# Cationic polar metabolites in liver of male Wistar rats on a control AIN-93G diet

Seven-week-old male Wistar rats were fed a standard purified AIN-93G diet for four weeks, and their livers were flash-frozen. Water-soluble metabolites were extracted in aqueous acetonitrile and measured by capillary electrophoresis–time-of-flight mass spectrometry in cation mode. This mode captures amino acids, amines, nucleosides and related positively charged small molecules.

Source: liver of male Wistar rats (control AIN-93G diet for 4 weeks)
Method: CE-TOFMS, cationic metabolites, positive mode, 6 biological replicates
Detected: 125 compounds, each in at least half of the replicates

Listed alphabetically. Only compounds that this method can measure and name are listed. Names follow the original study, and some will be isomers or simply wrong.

1-Aminocyclopropanecarboxylic acid or Homoserine lactone
1-Methyladenosine
1-Methylhistidine or 3-Methylhistidine
1-Methylnicotinamide
3-Aminobutyric acid
3-Dehydroxycarnitine
3-Guanidinopropanoic acid
4-Guanidinobutanoic acid
5'-Methylthioadenosine
5-Methyl-2'-deoxycytidine
5-Methyltetrahydrofolic acid
Adenine
Adenosine
Alanine
Aminoisobutyric acid or 2-Aminobutyric acid
Anserine
Arginine
Argininosuccinic acid
Asparagine
Aspartic acid
beta-Alanine
Betaine
CAR 2:0
CAR 4:0
CAR 4:0;Me
Carnitine
Carnosine
Choline
Citrulline
Creatine
Creatinine
Cystathionine
Cysteine-glutathione disulfide
Cysteine-S-sulfate
Cysteinylglycine
Cytidine
Daminozide or Ala-Ala
Deoxycytidine
Dimethylarginine
Dimethylglycine
Ergothioneine
Ethanolamine
GABA
Galactosamine or Glucosamine
gamma-Glutamylcysteine
Glu-Glu
Gluconolactone
Glutamic acid
Glutamine
Glutathione
Glutathione disulfide
Gly-Asp
Gly-Gly
Gly-Leu
Glycerol
Glycerophosphocholine
Glycine
Guanidinosuccinic acid
Guanidoacetic acid
Guanosine
Histamine
Histidine
Homocarnosine
Homocitrulline
Hydroxyproline
Hypotaurine
Hypoxanthine
Imidazoleacetic acid
Imidazolelactic acid
Inosine
Isoglutamic acid
Isoleucine
Kynurenine
Leucine
Lysine
Methionine
Methionine sulfoxide
Methylimidazoleacetic acid
N-Acetyl-beta-glucosaminylamine
N-Acetylgalactosamine or N-Acetylmannosamine or N-Acetylglucosamine
N-Acetylhistamine
N-Acetylhistidine
N1-Methyl-4-pyridone-3-carboxamide
N2-Acetyllysine
N6-Acetyllysine
N6-Methyllysine
N8-Acetylspermidine
Nicotinamide
Nicotinic acid
NMN
O-Acetylhomoserine or 2-Aminoadipic acid
Ophthalmic acid
Ornithine
Phenylalanine
Phosphocholine
Pipecolic acid
Proline
Putrescine
Pyridoxal
Pyridoxamine 5'-phosphate
S-Adenosylhomocysteine
S-Adenosylmethionine
S-Lactoylglutathione
S-Methylglutathione
Saccharopine
Sarcosine
SDMA
Ser-Glu
Serine
Serotonin
Spermidine
Spermine
Taurine
Taurocyamine
Thiamine
Thr-Asp
Threonine
Trimethylamine N-oxide
Tryptophan
Tyrosine
Uracil
Urea
Uridine
Valine
Xanthine

The list includes the urea cycle intermediates citrulline, ornithine, argininosuccinic acid and urea, which fits liver. It also includes glutathione with its precursors and oxidised forms, and the methylation metabolites S-adenosylmethionine, S-adenosylhomocysteine and betaine. Liver holds a good deal of blood, so some of these small molecules may partly come from plasma.